DHX57, Putative ATP-dependent RNA helicase DHX57, Homo sapiens [Q6P158] (entries 1 to 232 of 464)

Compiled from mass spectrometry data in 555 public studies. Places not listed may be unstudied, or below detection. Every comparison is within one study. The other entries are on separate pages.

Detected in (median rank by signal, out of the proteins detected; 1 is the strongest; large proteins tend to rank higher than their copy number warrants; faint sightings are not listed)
- mature monocyte-derived dendritic cells — #79 of 3800 (1 study)
- mature monocyte-derived dendritic cells (Homo sapiens with human herpesvirus 1) — #120 of 3800 (1 study)
- monocyte-derived mature dendritic cells — #140 of 3900 (1 study)
- monocyte-derived mature dendritic cells (Homo sapiens with Human alphaherpesvirus 1) — #140 of 3900 (1 study)
- monocyte-derived mature dendritic cells (Homo sapiens with Human alphaherpesvirus 2) — #220 of 3900 (1 study)
- Flp-In 293 cells — #610 of 7700 (1 study)
- myotubes — #750 of 4800 (1 study)
- D283 Med cells — #1100 of 9600 (1 study)
- fibroblasts (Homo sapiens with Human betaherpesvirus 5) — #1100 of 6900 (1 study)
- mature monocyte-derived dendritic cells (Homo sapiens with human herpesvirus 2) — #810 of 3800 (1 study)
- cultured breast cell line — #1100 of 6900 (1 study)
- HEK293 Flp-In cells — #1400 of 8400 (1 study)
- induced neurons — #1400 of 7600 (3 studies, 1300 to 1400)
- 1321N1 cells — #1800 of 11000 (1 study)
- TIG-3 cells — #1500 of 6700 (1 study)
- giant cell tumor of bone cells — #1500 of 7000 (1 study)
- osteosarcoma cells — #1600 of 7100 (1 study)
- cervical squamous cell carcinoma cells — #1500 of 6300 (1 study)
- kidney tubular epithelial cells — #1800 of 9200 (1 study)
- iPSC-derived neuronal cells — #1700 of 7600 (1 study)
- MEL202 R625G-DEG cells — #1700 of 7900 (1 study)
- mesangial cells — #1600 of 6800 (1 study)
- A549 cells (Homo sapiens with Simian adenovirus Y25 with Severe acute respiratory syndrome coronavirus 2) — #1600 of 6400 (1 study)
- fibroblasts (Homo sapiens with Murine respirovirus) — #1700 of 7300 (1 study)
- bone marrow mesenchymal stem cells — #1500 of 5500 (2 studies)
- brain organoids (Homo sapiens with Oropouche virus) — #1500 of 5200 (1 study)
- fibroblasts — #1800 of 7300 (3 studies, 1500 to 2400)
- A549 cells (Homo sapiens with Human adenovirus C serotype 5) — #1600 of 5600 (1 study)
- iPSC-derived neural stem cells — #810 of 1500 (1 study)
- iPSC-derived neural stem cells (Homo sapiens with Zika virus) — #820 of 1500 (1 study)
- iPSC-derived neural cells — #2000 of 8300 (1 study)
- A549-hACE2 cells (Homo sapiens with Severe acute respiratory syndrome coronavirus 2) — #1800 of 6700 (1 study)
- A549-hACE2 cells — #1800 of 6700 (1 study)
- hTERT RPE-1 cells — #2000 of 7800 (2 studies, 1100 to 2900)
- Panc 10.05 cells — #1700 of 5500 (1 study)
- iPSC-derived neural stem cells (Homo sapiens with Dengue virus) — #890 of 1500 (1 study)
- embryonic stem cells — #2000 of 7200 (5 studies, 1700 to 4000)
- PSN1 cells — #2300 of 8900 (1 study)
- LS180 cells — #2500 of 11000 (1 study)
- stem cell-derived cerebral organoids — #1800 of 5600 (1 study)
- COR-L24 cells — #2300 of 8500 (1 study)
- Purkinje cells — #1500 of 3400 (1 study)
- HFFF-TERT fibroblasts (Homo sapiens with human cytomegalovirus) — #1900 of 5800 (1 study)
- induced pluripotent stem cells — #2200 of 7700 (15 studies, middle half 1600 to 2600)
- NCI-H23 cells — #1800 of 5400 (2 studies, 1200 to 2500)
- osteoblasts — #2100 of 7100 (1 study)
- lentoid bodies — #2400 of 8700 (1 study)
- SiHa cells — #960 of 1400 (1 study)
- trophectoderm-like cells — #2400 of 8600 (1 study)
- ARPE-19 cells — #2300 of 8300 (1 study)
- NALM-6 cells — #2300 of 8100 (1 study)
- skeletal muscle — #1800 of 5100 (1 study)
- A549 cells (Homo sapiens with Influenza A virus) — #2400 of 8600 (3 studies, 1700 to 4300)
- Flp-In T-REx 293 cells — #2400 of 8300 (1 study)
- OCI-Ly1 cells — #2300 of 7900 (1 study)
- DLD-1 cells — #2300 of 7800 (4 studies, 1600 to 3700)
- embryoid bodies — #2300 of 7200 (1 study)
- NCI-H1568 cells — #2300 of 7200 (1 study)
- SCC13 cells — #1800 of 4400 (1 study)
- fibroblasts (Homo sapiens with human cytomegalovirus) — #2200 of 6600 (1 study)
- HFFF2 cells (Homo sapiens with Human betaherpesvirus 5) — #2300 of 6800 (1 study)
- HT-1080 cells — #2600 of 8500 (2 studies, 2300 to 2800)
- HCCLM3 cells — #2100 of 5800 (1 study)
- RC-K8 cells — #2500 of 7800 (1 study)
- HEK293T cells — #2100 of 5700 (34 studies, middle half 1500 to 2600)
- hCMEC/D3 cells — #2100 of 5500 (2 studies, 2000 to 2200)
- A549 cells — #2300 of 6500 (23 studies, middle half 1700 to 2900)
- 293T cells (Homo sapiens with Severe acute respiratory syndrome coronavirus 2) — #2500 of 7600 (1 study)
- 293T cells — #2500 of 7600 (1 study)
- SH-SY5Y cells — #2600 of 8000 (10 studies, middle half 1900 to 3100)
- KYSE-270 cells — #2600 of 8300 (1 study)
- SK-MEL-28 cells — #3000 of 11000 (1 study)
- A549 cells (Homo sapiens with Influenza B virus) — #2200 of 5300 (1 study)
- SK-N-BE(2) cells (Homo sapiens with Human alphaherpesvirus 3) — #2200 of 5600 (1 study)
- ovarian clear cell carcinoma cells — #2300 of 6100 (1 study)
- U2OS cells — #2400 of 6600 (13 studies, middle half 2100 to 2800)
- LM3 cells — #2200 of 5300 (1 study)
- CHP-212 cells — #1300 of 1900 (1 study)
- low-grade serous ovarian cancer cells — #1800 of 3400 (1 study)
- NB1 cells — #2800 of 8300 (2 studies, 2300 to 3300)
- K029A cells — #2500 of 6600 (1 study)
- HFFF-TERT fibroblasts — #2500 of 6900 (2 studies, 2200 to 2800)
- neural progenitor cells — #2600 of 7300 (3 studies, 1900 to 3700)
- HaCaT cells (Homo sapiens with Human alphaherpesvirus 1) — #2300 of 5800 (1 study)
- QBI-293 cells — #2600 of 7000 (1 study)
- KBM-7 cells — #2700 of 7500 (1 study)
- 1BR3-hTERT cells — #2700 of 7400 (1 study)
- JJN-3 cells — #2900 of 8400 (1 study)
- TT cells — #2800 of 8100 (1 study)
- SU.86.86 cells — #2800 of 7900 (1 study)
- A2780 cells — #2700 of 7300 (3 studies, 1800 to 3300)
- iPS cells — #2000 of 3800 (4 studies, 1700 to 2300)
- pluripotent stem cells — #2400 of 5600 (1 study)
- HFFF-TERT fibroblasts (Homo sapiens with Vaccinia virus) — #2600 of 6900 (2 studies, 2300 to 3000)
- MCF10A cells — #2700 of 7400 (3 studies, 1700 to 3400)
- iPSC-derived cardiac cells — #2600 of 6800 (1 study)
- HaCaT cells — #2900 of 8400 (3 studies, 2200 to 3500)
- pluripotent stem cell-derived neurons — #2000 of 4100 (1 study)
- glioma stem cells — #2900 of 8500 (2 studies, 2100 to 3700)
- T24 cells — #2800 of 7700 (2 studies, 2500 to 3100)
- MDA-MB-468 cells — #3000 of 8800 (2 studies, 2900 to 3100)
- HEK293A cells — #2100 of 4400 (1 study)
- HEK293T cells (Homo sapiens with Severe acute respiratory syndrome coronavirus 2) — #2300 of 5200 (1 study)
- lung — #3000 of 8800 (3 studies, 2800 to 6400)
- RKO cells — #2600 of 6500 (6 studies, 1700 to 3500)
- pancreatic cancer cells — #2700 of 7000 (2 studies, 2400 to 3100)
- HEK293 cells — #2700 of 6900 (34 studies, middle half 2100 to 3500)
- GAMG cells — #2800 of 7000 (2 studies, 2700 to 2800)
- NCI-H929 cells — #3100 of 8500 (1 study)
- HFFF-TERT fibroblasts (Homo sapiens with Human betaherpesvirus 5) — #2800 of 7000 (2 studies, 1800 to 3700)
- lymphoma cell lines — #3200 of 9100 (1 study)
- NCI-H2030 cells — #2500 of 5600 (2 studies, 2400 to 2700)
- brain microvascular endothelial cells — #2400 of 5100 (4 studies, 2000 to 2800)
- OVCAR-3 cells — #3200 of 8700 (2 studies, 2300 to 4000)
- iPSC-derived midbrain progenitor cells — #2800 of 6700 (1 study)
- A673 cells — #2600 of 5900 (2 studies, 2200 to 3000)
- A1847 cells — #2300 of 4400 (1 study)
- OV81.2 cells — #2900 of 7200 (1 study)
- HAP1 cells — #2900 of 7100 (8 studies, middle half 2300 to 3500)
- HFFF2 cells — #2800 of 6700 (1 study)
- H9 embryonic stem cells — #2300 of 4600 (1 study)
- THP-1 macrophages (Homo sapiens with Vaccinia virus) — #2900 of 7200 (1 study)
- cancer-associated fibroblasts — #2800 of 6700 (2 studies, 2800 to 2900)
- iPSC-derived neurons — #2900 of 6900 (5 studies, 2000 to 3200)
- mesenchymal stem cells — #2900 of 6900 (2 studies, 2700 to 3100)
- Ramos cells — #2800 of 6600 (3 studies, 2700 to 3800)
- OECM-1 cells — #2900 of 6700 (1 study)
- NCI-H660 cells — #3400 of 9500 (1 study)
- A549-ACE2 cells (Homo sapiens with Severe acute respiratory syndrome coronavirus 2) — #2700 of 5700 (3 studies, 2200 to 3400)
- neural stem cells — #3200 of 8400 (2 studies, 2800 to 3700)
- cultured cancer cells — #3200 of 8300 (1 study)
- BJ-5ta cells — #2800 of 6400 (1 study)
- TEX cells — #2900 of 6800 (1 study)
- BT-474 cells — #3200 of 8000 (2 studies, 3100 to 3200)
- umbilical vein endothelial cells — #2900 of 6500 (1 study)
- dermal fibroblasts — #3100 of 7500 (2 studies, 2600 to 3600)
- EBC-1 cells — #3000 of 7100 (1 study)
- KM12 cells — #2600 of 5500 (2 studies, 2400 to 2900)
- cortical organoids — #2600 of 5400 (2 studies, 2600 to 2700)
- SW480 cells — #3300 of 8200 (4 studies, 3100 to 4600)
- A-498 cells — #3100 of 7400 (1 study)
- VCaP cells — #3000 of 7100 (1 study)
- cultured adipocytes — #2800 of 6000 (1 study)
- cancer cell lines — #3000 of 6900 (2 studies, 2600 to 3400)
- HCT116 cells — #3000 of 6700 (15 studies, middle half 2600 to 4000)
- tumor pericytes — #2700 of 5600 (1 study)
- DAOY cells — #2800 of 5900 (2 studies, 2600 to 3100)
- RERF-LC-KJ cells — #2100 of 3300 (1 study)
- Huh7 cells (Homo sapiens with Severe acute respiratory syndrome coronavirus 2) — #3200 of 7600 (1 study)
- A375 cells — #2900 of 6200 (10 studies, middle half 2800 to 3400)
- Caco-2 cells — #2600 of 5100 (2 studies, 1700 to 3500)
- SNU-423 cells — #3000 of 6600 (1 study)
- A549-ACE2 cells — #2800 of 5700 (3 studies, 2200 to 3400)
- SaOS-2 cells — #3100 of 7000 (1 study)
- H1299 cells — #3200 of 7500 (2 studies, 3100 to 3300)
- KCNR cells — #3500 of 8700 (1 study)
- U-87 MG cells — #3300 of 7900 (2 studies)
- EA.hy926 cells — #3300 of 7900 (2 studies, 2000 to 4600)
- Panc-1 cells — #3000 of 6600 (5 studies, 2200 to 4600)
- honeycomb cyst airway — #2200 of 3500 (1 study)
- dermal microvascular endothelial cells — #3100 of 6700 (2 studies, 2600 to 3500)
- MCF-7 cells — #3100 of 6900 (17 studies, middle half 2300 to 4200)
- LNCaP AI cells — #3100 of 6700 (1 study)
- HD-MB03 cells — #2500 of 4300 (2 studies, 1800 to 3200)
- MO3.13 cells — #2100 of 3100 (1 study)
- ERα-CALUX cells — #2600 of 4700 (1 study)
- SEM cells — #3400 of 8100 (1 study)
- NT2-D1 cells — #2600 of 4800 (1 study)
- soleus muscle — #2900 of 5800 (1 study)
- T-REx-293 cells — #3200 of 7100 (2 studies, 2800 to 3700)
- A549 cells (Homo sapiens with Severe acute respiratory syndrome coronavirus 2) — #3000 of 6000 (2 studies, 2700 to 3300)
- valve interstitial cells — #3400 of 7600 (1 study)
- differentiated neurons — #2200 of 3200 (1 study)
- SNU-C5 cells (Homo sapiens with Escherichia coli) — #3700 of 9100 (1 study)
- KM12L4a cells — #2900 of 5600 (1 study)
- cholangiocytes — #3400 of 7500 (1 study)
- HT-29 cells — #3600 of 8300 (4 studies, 2900 to 4200)
- HepG2 cells — #3400 of 7800 (12 studies, middle half 3200 to 3800)
- foreskin fibroblasts — #3300 of 7200 (1 study)
- MAST109 cells — #3700 of 8700 (1 study)
- PNT1A cells — #2900 of 5300 (1 study)
- PC-3 cells — #3400 of 7500 (5 studies, 2800 to 4400)
- EGI-1 cells — #3000 of 5800 (1 study)
- HCT-15 cells — #2900 of 5400 (1 study)
- iPSC-derived endothelial cells — #3200 of 6700 (1 study)
- iPSC-derived astrocytes — #3300 of 6900 (3 studies, 150 to 3900)
- cerebral organoids — #3400 of 7200 (4 studies, 2300 to 5000)
- MM.1S cells — #3500 of 7600 (2 studies, 3000 to 4000)
- THP-1 macrophages — #3000 of 5500 (3 studies, 460 to 3400)
- skin fibroblasts — #3000 of 5700 (3 studies, 1700 to 4600)
- BE(2)-C cells — #3500 of 7400 (1 study)
- Caco-2 cells (Homo sapiens with Severe acute respiratory syndrome coronavirus 2) — #3500 of 7400 (1 study)
- K562 cells — #3400 of 7100 (15 studies, middle half 2700 to 3900)
- RCC4 cells — #3200 of 6300 (1 study)
- patient-derived tumoroids — #3300 of 6600 (1 study)
- iPSC-derived astrocytes (Homo sapiens with JC polyomavirus) — #3500 of 7600 (1 study)
- NIH:OVCAR-3 cells — #2900 of 4900 (1 study)
- LS174T cells — #3200 of 6000 (1 study)
- SNU-C5 cells — #3600 of 8000 (1 study)
- hESC-derived organoids — #3500 of 7200 (1 study)
- Merkel cell carcinoma xenograft tumor (Homo sapiens with Mus musculus) — #4200 of 11000 (1 study)
- SW620 cells — #3400 of 6800 (3 studies, 3300 to 3800)
- iPSC-derived myoblasts — #3100 of 5700 (1 study)
- SCaBER cells — #3000 of 5400 (1 study)
- CD4+ T cells — #3600 of 7700 (2 studies, 3000 to 4200)
- SK-N-BE(2) cells — #3300 of 6600 (2 studies, 2400 to 4300)
- synovial membrane — #3500 of 7000 (1 study)
- Hep3B2.1-7 cells — #3400 of 6600 (1 study)
- LX-2 cells — #3500 of 7300 (2 studies, 2900 to 4200)
- SK-N-SH cells (Homo sapiens with Severe acute respiratory syndrome coronavirus 2) — #2800 of 4600 (1 study)
- iPSC-derived cardiomyocyte differentiation culture — #2700 of 4400 (1 study)
- Jurkat cells — #3600 of 7600 (6 studies, 2100 to 5600)
- GSC456 glioblastoma stem cells — #3500 of 7000 (1 study)
- HL-60 cells — #3100 of 5600 (2 studies, 2900 to 3300)
- BT-20 cells — #3800 of 8100 (1 study)
- U937 cells — #3600 of 7300 (1 study)
- lung adenocarcinoma cells — #3500 of 7100 (2 studies, 3200 to 3800)
- colorectal cancer organoids — #3300 of 6300 (2 studies, 2400 to 4300)
- ES-2 cells — #2900 of 4800 (1 study)
- LM2 cells — #3600 of 7400 (1 study)
- prostate cancer cells — #4200 of 9600 (1 study)
- BT-549 cells — #3700 of 7500 (1 study)
- bone marrow plasma cells — #3300 of 5900 (1 study)
- KMS-34 cells — #2900 of 4700 (1 study)
- HUVEC — #3700 of 7500 (4 studies, 3400 to 4400)
- Mast97 cells — #4000 of 8700 (1 study)
- OV231 cells — #3600 of 7200 (1 study)
- AC16 cells — #3500 of 6500 (2 studies, 3000 to 3900)
- MIA PaCa-2 cells — #3400 of 6100 (6 studies, 2500 to 4000)
- glioblastoma cells — #3600 of 7200 (3 studies, 2300 to 4400)
- Kasumi-1 cells — #2800 of 4300 (2 studies, 2600 to 3100)
- medulloblastoma — #3800 of 7700 (2 studies, 3700 to 3900)